Saccharomyces cerevisiae SED5-binding protein 3 (SFB3)

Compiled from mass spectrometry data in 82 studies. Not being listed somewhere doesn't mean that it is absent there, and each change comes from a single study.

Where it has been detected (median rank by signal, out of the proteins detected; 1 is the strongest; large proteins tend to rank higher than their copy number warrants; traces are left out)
• cultured cells — #920 of 3200 (74 studies, middle half 750 to 1200)
• meiotic cells — #1100 of 2600 (1 study)
• colonies — #1400 of 2500 (1 study)

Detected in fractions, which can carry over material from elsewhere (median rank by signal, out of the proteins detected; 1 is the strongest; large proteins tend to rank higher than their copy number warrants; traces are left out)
• cultured cells, carbonate-washed membranes — #150 of 2900 (1 study)
• cultured cells, crude membranes — #220 of 3500 (1 study)
• cultured cells, 24,000 g pellet — #440 of 3400 (1 study)
• cultured cells, 78,000 g pellet — #480 of 2800 (1 study)
• cultured cells, chromatin — #670 of 4000 (1 study)
• cultured cells, 12,000 g pellet — #740 of 3600 (1 study)
• cultured cells, insoluble fraction — #790 of 3000 (2 studies, 740 to 850)

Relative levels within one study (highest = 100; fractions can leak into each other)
• fractions of cultured cells: carbonate-washed membranes 100, crude membranes 74, whole 26, ER membranes, Rtn1 immunoisolation 14
• fractions of cultured cells: 24,000 g pellet 100, 78,000 g pellet 75, 12,000 g pellet 66, 6,000 g pellet 30, down to cytosol 20

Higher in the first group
• tunicamycin (4 h) vs untreated, in wild-type Saccharomyces cerevisiae cells grown in SCD medium: 1.7-fold (n=4)
• 37 °C for 60 min vs 25 °C, Hsf1-depleted Msn2/4-deleted cells, in Saccharomyces cerevisiae cells: 1.8-fold (n=3)
• Hsf1 depletion with Msn2/Msn4 deletion vs wild type, at 37 °C for 60 min, in Saccharomyces cerevisiae cells: 1.7-fold (n=3)
• 8 mM DTT (2 h) vs untreated, in whole-cell homogenate of Saccharomyces cerevisiae (strain SSY122) cells grown in SCD medium: 1.6-fold (n=3)
• 2 ug/ml tunicamycin (3 h) vs untreated, in whole-cell homogenate of Saccharomyces cerevisiae (strain SSY122) cells grown in SCD medium: 1.5-fold (n=3)

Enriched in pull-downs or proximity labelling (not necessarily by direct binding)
• eGFP-Atg8 pull-down vs untagged control, in anti-GFP pull-downs from rapamycin-treated Saccharomyces cerevisiae cells: 2.3-fold (n=4)
• Lsm1-TAP pull-down vs total extract, in TAP-tag purifications from Saccharomyces cerevisiae cells vs total protein extract of Saccharomyces cerevisiae cells: 8.2-fold (n=3)
• Prp43-TAP pull-down vs untagged control pull-down, in TAP pull-downs from Saccharomyces cerevisiae BY4741 cells grown in YPD: 4.6-fold (n=4)

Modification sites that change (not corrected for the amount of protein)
• S101 phosphorylation (P38810): rapamycin for 1 h vs untreated, in npr1 deletion cells, in Saccharomyces cerevisiae cells grown in synthetic dextrose complete medium: 1.7-fold higher (n=3)
• S101 phosphorylation (P38810): nitrogen starvation vs exponential growth, wild type, in Saccharomyces cerevisiae wild-type cells grown in synthetic dextrose complete medium: 2.1-fold lower (n=6)
• S101 phosphorylation (P38810): starvation vs exponential growth, in Saccharomyces cerevisiae BY4741 cells: 4.3-fold lower (n=2)
• S105 phosphorylation (P38810): rapamycin for 1 h vs untreated, in npr1 deletion cells, in Saccharomyces cerevisiae cells grown in synthetic dextrose complete medium: 1.9-fold lower (n=3)
• S105 phosphorylation (P38810): starvation vs exponential growth, in Saccharomyces cerevisiae BY4741 cells: 4.4-fold lower (n=2)
• S110 phosphorylation (P38810): rapamycin for 1 h vs untreated, in npr1 deletion cells, in Saccharomyces cerevisiae cells grown in synthetic dextrose complete medium: 1.7-fold higher (n=3)
• S52 phosphorylation (P38810): starvation vs exponential growth, in Saccharomyces cerevisiae BY4741 cells: 1.9-fold higher (n=2)
• S83 phosphorylation (P38810): starvation vs exponential growth, in Saccharomyces cerevisiae BY4741 cells: 6.9-fold higher (n=2)
• S85 phosphorylation (P38810): nitrogen starvation vs exponential growth, wild type, in Saccharomyces cerevisiae wild-type cells grown in synthetic dextrose complete medium: 3.5-fold lower (n=6)
• T72 phosphorylation (P38810): nitrogen starvation vs exponential growth, wild type, in Saccharomyces cerevisiae wild-type cells grown in synthetic dextrose complete medium: 3-fold lower (n=6)
• T89 phosphorylation (P38810): nitrogen starvation vs exponential growth, wild type, in Saccharomyces cerevisiae wild-type cells grown in synthetic dextrose complete medium: 3.5-fold lower (n=6)
• T89 phosphorylation (P38810): starvation vs exponential growth, in Saccharomyces cerevisiae BY4741 cells: 6.3-fold lower (n=2)